# TGGT1_265450 – hexokinase, Toxoplasma gondii

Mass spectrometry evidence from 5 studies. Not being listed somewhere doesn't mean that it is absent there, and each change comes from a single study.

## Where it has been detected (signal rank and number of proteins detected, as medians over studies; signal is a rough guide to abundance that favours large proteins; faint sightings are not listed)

tachyzoites; #300 of 4400 (3 studies, 170 to 360)
cultured cells; #230 of 2600 (1 study)

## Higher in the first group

cultured human cells | Toxoplasma gondii infection vs uninfected | quantified only in infected (n=6)